**Protein abundance in a Mycobacterium tuberculosis eccC4 deletion mutant grown with ferric citrate as the iron source [1-428 of 2140]**

EccC4 is the ATPase that powers ESX-4, one of the type VII secretion systems of Mycobacterium tuberculosis, and its deletion inactivates this system. The mutant was iron-starved and then grown in minimal medium with ferric citrate as the only iron source, and whole cells were analysed by label-free proteomics. ESX-4 was long thought to be inactive in Mycobacterium tuberculosis, but this study found that it is required for efficient use of heme as an iron source.

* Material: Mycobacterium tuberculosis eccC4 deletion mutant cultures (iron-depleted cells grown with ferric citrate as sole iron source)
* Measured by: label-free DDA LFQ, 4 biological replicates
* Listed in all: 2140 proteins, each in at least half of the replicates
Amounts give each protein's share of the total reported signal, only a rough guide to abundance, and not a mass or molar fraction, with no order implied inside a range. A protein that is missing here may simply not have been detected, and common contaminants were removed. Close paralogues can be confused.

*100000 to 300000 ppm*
groEL2 (Chaperonin GroEL 2); groES (Co-chaperonin GroES).

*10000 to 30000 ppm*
groEL1 (Chaperonin GroEL 1); hspX (Alpha-crystallin); purC (Phosphoribosylaminoimidazole-succinocarboxamide synthase); tuf (Elongation factor Tu).

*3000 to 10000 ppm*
bisC (Probable biotin sulfoxide reductase BisC (BDS reductase) (BSO reductase)); dnaK (Chaperone protein DnaK); esxA (6 kDa early secretory antigenic target); esxB (ESAT-6-like protein EsxB); etfA (Electron transfer flavoprotein subunit alpha); glnA1 (Glutamine synthetase); katG (Catalase-peroxidase); metE (5-methyltetrahydropteroyltriglutamate--homocysteine methyltransferase); mihF (Integration host factor); mpt64 (Immunogenic protein MPT64); mtb12 (Low molecular weight antigen MTB12); ppiA (Peptidyl-prolyl cis-trans isomerase A); Rv0247c (Probable succinate dehydrogenase [iron-sulfur subunit] (Succinic dehydrogenase)); Rv1708 (Uncharacterized protein Rv1708); sodB (Superoxide dismutase [Fe]).

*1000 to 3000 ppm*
accA3 (Biotin-dependent acyl-coenzyme A carboxylase alpha3 subunit); aceE (Pyruvate dehydrogenase E1 component); acn (Aconitate hydratase A); acpM (Meromycolate extension acyl carrier protein); adoK (Adenosine kinase); ahcY (Adenosylhomocysteinase); atpA (ATP synthase subunit alpha); atpD (ATP synthase subunit beta); cadI (Cadmium-induced protein CadI); chsB1 (Hydroxyacyl-CoA dehydrogenase ChsB1); clpP2 (ATP-dependent Clp protease proteolytic subunit 2); cysA1 (Putative thiosulfate sulfurtransferase); dlaT (Dihydrolipoyllysine-residue acetyltransferase component of pyruvate dehydrogenase complex); echA21 (Possible enoyl-CoA hydratase EchA21 (Enoyl hydrase) (Unsaturated acyl-CoA hydratase) (Crotonase)); echA3 (Probable enoyl-CoA hydratase EchA3 (Enoyl hydrase) (Unsaturated acyl-CoA hydratase) (Crotonase)); eno (Enolase); espA (ESX-1 secretion-associated protein EspA); etfB (Electron transfer flavoprotein subunit beta); fabG4 (3-oxoacyl-[acyl-carrier-protein] reductase [NADH]); fadA2 (Probable acetyl-CoA acyltransferase FadA2 (3-ketoacyl-CoA thiolase) (Beta-ketothiolase)); fadA3 (Probable beta-ketoacyl CoA thiolase FadA3); fadB (3-hydroxyacyl-CoA dehydrogenase).
fadD32 (Long-chain-fatty-acid--AMP ligase FadD32); fba (Fructose-bisphosphate aldolase); fbpA (Diacylglycerol acyltransferase/mycolyltransferase Ag85A); fbpB (Diacylglycerol acyltransferase/mycolyltransferase Ag85B); fbpC (Diacylglycerol acyltransferase/mycolyltransferase Ag85C); fhaA (FHA domain-containing protein FhaA); frr (Ribosome-recycling factor); ftsK (DNA translocase FtsK); fumC (Fumarate hydratase class II); gap (Glyceraldehyde-3-phosphate dehydrogenase); garA (Glycogen accumulation regulator GarA); glcB (Malate synthase G); glgB (1,4-alpha-glucan branching enzyme GlgB); gltA2 (Citrate synthase 1); greA (Transcription elongation factor GreA); hadB ((3R)-hydroxyacyl-ACP dehydratase subunit HadB); hbhA (Heparin-binding hemagglutinin); kasA (3-oxoacyl-[acyl-carrier-protein] synthase 1); kasB (3-oxoacyl-[acyl-carrier-protein] synthase 2); lpdC (Dihydrolipoyl dehydrogenase); lppX (Putative phthiocerol dimycocerosate transporter LppX); lpqH (Lipoprotein LpqH).
lprG (Lipoarabinomannan carrier protein LprG); lsr2 (Nucleoid-associated protein Lsr2); mas (Probable multifunctional mycocerosic acid synthase membrane-associated Mas); mdh (Malate dehydrogenase); metK (S-adenosylmethionine synthase); mmcO (Multicopper oxidase MmcO); moaB2 (MoCF_biosynth domain-containing protein); moxR1 (Chaperone MoxR1); mpt63 (Immunogenic protein MPT63); mtrA (DNA-binding response regulator MtrA); papA1 (2'-acyl-2-O-sulfo-trehalose (hydroxy)phthioceranyltransferase PapA1); pks13 (Polyketide synthase Pks13); pnp (Polyribonucleotide nucleotidyltransferase); pstS1 (Phosphate-binding protein PstS 1); pstS2 (Phosphate-binding protein PstS 2); ricR (Copper-sensing transcriptional repressor RicR); rplA (Large ribosomal subunit protein uL1); rplI (Large ribosomal subunit protein bL9); rplL (Large ribosomal subunit protein bL12); rpoA (DNA-directed RNA polymerase subunit alpha); rpsA (Small ribosomal subunit protein bS1); rpsC (Small ribosomal subunit protein uS3).
Rv0530 (Conserved protein); Rv0831c (Conserved protein); Rv1159A (Putative pterin-4-alpha-carbinolamine dehydratase); Rv1636 (Universal stress protein Rv1636); Rv2140c (UPF0098 protein Rv2140c); Rv2159c (Alkyl hydroperoxide reductase Rv2159c); Rv2285 (Putative diacyglycerol O-acyltransferase Rv2285); Rv3224 (Possible iron-regulated short-chain dehydrogenase/reductase); Rv3747 (Conserved protein); secE2 (Calcium dodecin); serA (D-3-phosphoglycerate dehydrogenase); serC (Phosphoserine aminotransferase); ssb (Single-stranded DNA-binding protein); sucC (Succinate--CoA ligase [ADP-forming] subunit beta); sucD (Succinate--CoA ligase [ADP-forming] subunit alpha); tal (Transaldolase); TB16.3 (Conserved protein TB16.3); tkt (Transketolase); tpx (Thiol peroxidase); trxA (Thioredoxin).

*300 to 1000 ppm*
accD4 (Biotin-dependent long chain acyl-coenzyme A carboxylase beta4 subunit); accD5 (Biotin-dependent acetyl-/propionyl-coenzyme A carboxylase beta5 subunit); accD6 (Biotin-dependent acetyl-/propionyl-coenzyme A carboxylase beta6 subunit); acg (Putative NAD(P)H nitroreductase acg); adhB (Alcohol dehydrogenase B); adhC (NADP-dependent alcohol dehydrogenase C); adk (Adenylate kinase); ahpD (Alkyl hydroperoxide reductase AhpD); apa (Alanine and proline-rich secreted protein Apa); atpC (ATP synthase epsilon chain); atpG (ATP synthase gamma chain); bfr (Bacterioferritin BfrA); bfrB (Bacterioferritin BfrB); carD (RNA polymerase-binding transcription factor CarD); cbs (Probable cystathionine beta-synthase Rv1077); cfp32 (Putative glyoxylase CFP32); clpB (Chaperone protein ClpB); clpC1 (ATP-dependent Clp protease ATP-binding subunit ClpC1); clpP1 (ATP-dependent Clp protease proteolytic subunit 1); crp (CRP-like cAMP-activated global transcriptional regulator); cspA (Probable cold shock protein A); cspB (Probable cold shock-like protein B CspB); ctpC (Manganese-exporting P-type ATPase); ctpV (Probable copper-exporting P-type ATPase V); cut2 (Probable carboxylesterase Culp2); cut7 (Carboxylesterase Culp1); cysK2 (S-sulfocysteine synthase).
dapA (4-hydroxy-tetrahydrodipicolinate synthase); deoA (Thymidine phosphorylase); desA1 (Putative acyl-[acyl-carrier-protein] desaturase DesA1); desA2 (Putative acyl-[acyl-carrier-protein] desaturase DesA2); devR (DNA-binding transcriptional activator DevR/DosR); dnaN (Beta sliding clamp); dut (Deoxyuridine 5'-triphosphate nucleotidohydrolase); echA16 (Probable enoyl-CoA hydratase EchA16 (Enoyl hydrase) (Unsaturated acyl-CoA hydratase) (Crotonase)); echA6 (Probable enoyl-CoA hydratase EchA6); echA8 (Probable enoyl-CoA hydratase EchA8); echA9 (Possible enoyl-CoA hydratase EchA9 (Enoyl hydrase) (Unsaturated acyl-CoA hydratase) (Crotonase)); efp (Elongation factor P); enc (Type 1 encapsulin shell protein); end (Probable endonuclease 4); ephG (Epoxide hydrolase EphG); espB (ESX-1 secretion-associated protein EspB); espE (ESX-1 secretion-associated protein EspE); espF (ESX-1 secretion-associated protein EspF); espR (Nucleoid-associated protein EspR); ethA (FAD-containing monooxygenase EthA); ettA (Energy-dependent translational throttle protein EttA); fadA (Putative acyltransferase Rv0859); fadA4 (Probable acetyl-CoA acetyltransferase); fadB2 (3-hydroxybutyryl-CoA dehydrogenase); fadD2 (Probable fatty-acid-CoA ligase FadD2 (Fatty-acid-CoA synthetase) (Fatty-acid-CoA synthase)); fadD28 (Long-chain-fatty-acid--AMP ligase FadD28); fadD29 (4-hydroxyphenylalkanoate adenylyltransferase).
fadD31 (Probable acyl-CoA ligase FadD31 (Acyl-CoA synthetase) (Acyl-CoA synthase)); fadD36 (Probable fatty-acid-CoA ligase FadD36 (Fatty-acid-CoA synthetase) (Fatty-acid-CoA synthase)); fadE10 (Probable acyl-CoA dehydrogenase FadE10); fadE24 (Probable acyl-CoA dehydrogenase FadE24); fadE25 (Probable acyl-CoA dehydrogenase FadE25); fas (Probable fatty acid synthase Fas (Fatty acid synthetase)); folC (Dihydrofolate synthase/folylpolyglutamate synthase); ftsE (Cell division ATP-binding protein FtsE); fusA (Elongation factor G); gabD1 (Succinate-semialdehyde dehydrogenase [NADP(+)] 1); gcvT (Aminomethyltransferase); gdh (NAD-specific glutamate dehydrogenase); glgP (Glycogen phosphorylase); glnA2 (Glutamine synthetase); glpX (Fructose-1,6-bisphosphatase class 2); gltB (Glutamate synthase [NADPH] large chain); glyA1 (Serine hydroxymethyltransferase 1); glyQS (Glycine--tRNA ligase); gnd2 (Probable 6-phosphogluconate dehydrogenase,decarboxylating Gnd2); grpE (Protein GrpE); guaB1 (GMP reductase); gyrA (DNA gyrase subunit A); gyrB (DNA gyrase subunit B); hisB (Imidazoleglycerol-phosphate dehydratase); hrp1 (Hypoxic response protein 1); htdY (3-hydroxyacyl-thioester dehydratase Y); htpG (Chaperone protein HtpG).
htrA1 (Probable serine protease HtrA1); icd-2 (Isocitrate dehydrogenase [NADP] 2); ideR (Iron-dependent repressor IdeR); ilvC (Ketol-acid reductoisomerase (NADP(+))); ilvD (Dihydroxy-acid dehydratase); ilvX (Putative acetolactate synthase large subunit IlvX); infA (Translation initiation factor IF-1); inhA (Enoyl-[acyl-carrier-protein] reductase [NADH]); iniB (Isoniazid-induced protein IniB); ispG (4-hydroxy-3-methylbut-2-en-1-yl diphosphate synthase (flavodoxin)); kgd (Multifunctional 2-oxoglutarate metabolism enzyme); leuA (2-isopropylmalate synthase); leuB (3-isopropylmalate dehydrogenase); lldD (Putative L-lactate dehydrogenase); lppZ (Probable conserved lipoprotein LppZ); lpqE (Putative lipoprotein LpqE); lpqL (Probable lipoprotein aminopeptidase LpqL); lprA (Lipoprotein LprA); mabA (3-oxoacyl-[acyl-carrier-protein] reductase MabA); mak (Maltokinase); manB (Mannose-1-phosphate guanylyltransferase); menB (1,4-dihydroxy-2-naphthoyl-CoA synthase); metC (Probable O-acetylhomoserine sulfhydrylase MetC (Homocysteine synthase) (O-acetylhomoserine (Thiol)-lyase) (OAH sulfhydrylase) (O-acetyl-L-homoserine sulfhydrylase)); mhuD (Heme oxygenase (mycobilin-producing)); mkl (Probable ribonucleotide transport ATP-binding protein mkl); mmaA4 (Hydroxymycolate synthase MmaA4); mmpR5 (HTH-type transcriptional regulator MmpR5).
mmsA (Probable methylmalonate-semialdehyde dehydrogenase MmsA (Methylmalonic acid semialdehyde dehydrogenase) (MMSDH)); mprA (Response regulator MprA); mpt51 (MPT51/MPB51 antigen); mpt53 (Soluble secreted antigen MPT53); mraZ (Transcriptional regulator MraZ); msl3 (Mycolipanoate synthase); mtcA1 (Beta-carbonic anhydrase 1); murE (UDP-N-acetylmuramoyl-L-alanyl-D-glutamate--2,6-diaminopimelate ligase); nadC (Nicotinate-nucleotide pyrophosphorylase [carboxylating]); ndkA (Nucleoside diphosphate kinase); nrdE (Ribonucleoside-diphosphate reductase subunit alpha); nuoE (NADH-quinone oxidoreductase subunit E); nusG (Transcription termination/antitermination protein NusG); omt (Probable O-methyltransferase Omt); pafA (Pup--protein ligase); pcaA (Cyclopropane mycolic acid synthase 3); pckG (Phosphoenolpyruvate carboxykinase [GTP]); pdtaR (Transcriptional regulatory protein PdtaR); pdxS (Pyridoxal 5'-phosphate synthase subunit PdxS); pepN (Alanine aminopeptidase); pepQ (Probable cytoplasmic peptidase PepQ); pgi (Glucose-6-phosphate isomerase); pgk (Phosphoglycerate kinase); pknD (Serine/threonine-protein kinase PknD); pks12 (Mycoketide-CoA synthase); pks2 (Phthioceranic/hydroxyphthioceranic acid synthase); pntAa (NAD(P) transhydrogenase subunit alpha part 1).
ppa (Inorganic pyrophosphatase); ppsC (Phenolphthiocerol/phthiocerol polyketide synthase subunit C); ppsE (Phenolphthiocerol/phthiocerol polyketide synthase subunit E); pra (Proline-rich antigen homolog); prcA (Proteasome subunit alpha); prcB (Proteasome subunit beta); proA (Gamma-glutamyl phosphate reductase); proC (Pyrroline-5-carboxylate reductase); prrA (Transcriptional regulatory protein PrrA); prs (Ribose-phosphate pyrophosphokinase); pspA (PspA protein); pstS3 (Phosphate-binding protein PstS 3); pup (Prokaryotic ubiquitin-like protein Pup); pyk (Pyruvate kinase); pyrH (Uridylate kinase); qcrB (Cytochrome bc1 complex cytochrome b subunit); qcrC (Cytochrome bc1 complex cytochrome c subunit); qor (Probable quinone reductase Qor (NADPH:quinone reductase) (Zeta-crystallin homolog protein)); rfbE (Probable O-antigen/lipopolysaccharide transport ATP-binding protein ABC transporter RfbE); ribD (Riboflavin biosynthesis protein RibD); rph (Ribonuclease PH); rpiB (Ribose-5-phosphate isomerase B); rplD (Large ribosomal subunit protein uL4); rplE (Large ribosomal subunit protein uL5); rplF (Large ribosomal subunit protein uL6); rplJ (Large ribosomal subunit protein uL10); rplK (Large ribosomal subunit protein uL11).
rplO (Large ribosomal subunit protein uL15); rplQ (Large ribosomal subunit protein bL17); rplR (Large ribosomal subunit protein uL18); rplT (Large ribosomal subunit protein bL20); rplU (Large ribosomal subunit protein bL21); rplX (Large ribosomal subunit protein uL24); rplY (Large ribosomal subunit protein bL25); rpmA (Large ribosomal subunit protein bL27); rpmF (Large ribosomal subunit protein bL32); rpoB (DNA-directed RNA polymerase subunit beta); rpoC (DNA-directed RNA polymerase subunit beta'); rpsB (Small ribosomal subunit protein uS2); rpsD (Small ribosomal subunit protein uS4); rpsE (Small ribosomal subunit protein uS5); rpsF (Small ribosomal subunit protein bS6); rpsG (Small ribosomal subunit protein uS7); rpsI (Small ribosomal subunit protein uS9); rpsJ (Small ribosomal subunit protein uS10); rpsM (Small ribosomal subunit protein uS13); rpsO (Small ribosomal subunit protein uS15); rpsP (Small ribosomal subunit protein bS16); rpsQ (Small ribosomal subunit protein uS17); rpsS (Small ribosomal subunit protein uS19); rpsT (Small ribosomal subunit protein bS20); Rv0036c (Uncharacterized protein Rv0036c); Rv0147 (Aldehyde dehydrogenase); Rv0148 (Putative short-chain type dehydrogenase/reductase Rv0148).
Rv0187 (Catechol O-methyltransferase); Rv0248c (Probable succinate dehydrogenase [iron-sulfur subunit] (Succinic dehydrogenase)); Rv0281 (Putative S-adenosyl-L-methionine-dependent methyltransferase Rv0281); Rv0296c (Probable sulfatase); Rv0315 (Possible beta-1,3-glucanase); Rv0566c (Nucleotide-binding protein Rv0566c); Rv0580c (Conserved protein); Rv0635 (UPF0336 protein Rv0635); Rv0637 (UPF0336 protein Rv0637); Rv0731c (Putative S-adenosyl-L-methionine-dependent methyltransferase Rv0731c); Rv0810c (DUF3073 domain-containing protein); Rv0839 (Methyltranfer_dom domain-containing protein); Rv0854 (Conserved protein); Rv0991c (Conserved serine rich protein); Rv1245c (Probable short-chain type dehydrogenase/reductase); Rv1264 (pH-sensitive adenylate cyclase Rv1264); Rv1324 (Uncharacterized protein Rv1324); Rv1404 (Probable transcriptional regulatory protein); Rv1461 (Iron-sulfur cluster assembly SufBD family protein Rv1461); Rv1463 (Probable conserved ATP-binding protein ABC transporter); Rv1473 (Probable macrolide-transport ATP-binding protein ABC transporter); Rv1498A (Conserved protein); Rv1558 (F420H(2)-dependent quinone reductase Rv1558); Rv1637c (Conserved protein); Rv1703c (Probable O-methyltransferase Rv1703c); Rv1738 (Uncharacterized protein Rv1738); Rv1771 (L-gulono-1,4-lactone dehydrogenase).
Rv1829 (Uncharacterized protein Rv1829); Rv1855c (Possible oxidoreductase); Rv1869c (Probable reductase); Rv1871c (Conserved protein); Rv2091c (Uncharacterized protein Rv2091c); Rv2129c (Probable oxidoreductase); Rv2141c (Conserved protein); Rv2204c (Protein Rv2204c); Rv2226 (Uncharacterized protein Rv2226); Rv2280 (Uncharacterized FAD-linked oxidoreductase Rv2280); Rv2298 (Uncharacterized oxidoreductase Rv2298); Rv2302 (Uncharacterized protein Rv2302); Rv2345 (UPF0603 protein Rv2345); Rv2417c (DegV domain-containing protein Rv2417c); Rv2603c (Probable transcriptional regulatory protein Rv2603c); Rv2623 (Universal stress protein Rv2623); Rv2696c (Conserved alanine and glycine and valine rich protein); Rv2699c (dUTPase); Rv2969c (Possible conserved membrane or secreted protein); Rv2971 (Aldo-keto reductase Rv2971); Rv2989 (Probable transcriptional regulatory protein); Rv3075c (Conserved protein); Rv3099c (Conserved protein); Rv3127 (Uncharacterized protein Rv3127); Rv3161c (Possible dioxygenase); Rv3205c (Conserved protein); Rv3400 (Beta-phosphoglucomutase).
Rv3520c (Putative coenzyme F420-dependent oxidoreductase Rv3520c); Rv3678c (Conserved protein); Rv3699 (Conserved protein); Rv3718c (Conserved protein); Rv3720 (Probable fatty acid methyltransferase Rv3720); Rv3722c (Aspartate aminotransferase); secA1 (Protein translocase subunit SecA 1); sigA (RNA polymerase sigma factor SigA); sodC (Superoxide dismutase [Cu-Zn]); sseA (Putative thiosulfate sulfurtransferase SseA); sseC1/sseC2 (Uncharacterized protein Rv3118); TB18.5 (Conserved protein TB18.5); TB22.2 (Esterase Rv3036c); TB9.4 (Conserved protein TB9.4); tesB2 (Probable acyl-CoA thioesterase II TesB2 (TEII)); tgs2 (Probable diacyglycerol O-acyltransferase tgs2); thrC (Threonine synthase); tig (Trigger factor); tpiA (Triosephosphate isomerase); trpA (Tryptophan synthase alpha chain); trpB (Tryptophan synthase beta chain); tsf (Elongation factor Ts); umaA (S-adenosylmethionine-dependent methyltransferase UmaA); vapC10 (Ribonuclease VapC10); virR (Vesiculogenesis and immune response regulator).

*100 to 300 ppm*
csoR (Copper-sensing transcriptional repressor CsoR); dapD (2,3,4,5-tetrahydropyridine-2,6-dicarboxylate N-succinyltransferase); dhmA1 (Haloalkane dehalogenase 1); eccA1 (ESX-1 secretion system protein EccA1); espG5 (ESX-5 secretion-associated protein EspG5); fadB4 (Probable NADPH quinone oxidoreductase FadB4 (NADPH:quinone reductase) (Zeta-crystallin)); fadE23 (Probable acyl-CoA dehydrogenase FadE23); fadE4 (Probable acyl-CoA dehydrogenase FadE4); gmdA (GDP-mannose 4,6-dehydratase); guaA (GMP synthase [glutamine-hydrolyzing]); guaB3 (Uncharacterized oxidoreductase Rv3410c).
hisD (Histidinol dehydrogenase); hom (Homoserine dehydrogenase); infB (Translation initiation factor IF-2); korA (2-oxoglutarate oxidoreductase subunit KorA); leuS (Leucine--tRNA ligase); lpqN (Lipoprotein LpqN); map-1 (Methionine aminopeptidase 1); metB (Cystathionine gamma-synthase); mmaA2 (Cyclopropane mycolic acid synthase MmaA2); mobA (Probable molybdenum cofactor guanylyltransferase); mymT (Metallothionein).
nlhH (Carboxylesterase NlhH); otsA (Trehalose-6-phosphate synthase); pepD (Serine protease PepD); polA (DNA polymerase I); purH (Bifunctional purine biosynthesis protein PurH); rne (Ribonuclease E); rplB (Large ribosomal subunit protein uL2); rplN (Large ribosomal subunit protein uL14); rpmG2 (Large ribosomal subunit protein bL33B); rpsL (Small ribosomal subunit protein uS12); Rv0068 (Probable oxidoreductase).
Rv0088 (Uncharacterized protein Rv0088); Rv0333 (SnoaL-like domain-containing protein); Rv0504c (UPF0336 protein Rv0504c); Rv0569 (Uncharacterized protein Rv0569); Rv0576 (Probable transcriptional regulatory protein (Possibly ArsR-family)); Rv0688 (Putative ferredoxin reductase); Rv1006 (Secreted protein); Rv2005c (Universal stress protein Rv2005c); Rv2161c (Conserved protein); Rv2258c (S-adenosylmethionine-dependent methyltransferase Rv2258c); Rv2314c (Conserved protein).
Rv2721c (Possible conserved transmembrane alanine and glycine rich protein); Rv3169 (Conserved protein); Rv3292 (2-oxoadipate dioxygenase/decarboxylase); Rv3463 (Conserved protein); Rv3717 (N-acetylmuramoyl-L-alanine amidase Rv3717); sapM (Phosphatidylinositol-3-phosphatase); secA2 (Protein translocase subunit SecA 2); trpC (Indole-3-glycerol phosphate synthase); wag31 (Cell wall synthesis protein Wag31).

The chaperonin GroEL2 and its co-chaperonin GroES dominate the top of the list, followed by general housekeeping proteins such as elongation factor Tu and DnaK. Substrates of the separate ESX-1 system, EsxA, EsxB and EspA, are readily detected, as expected since only ESX-4 is disrupted.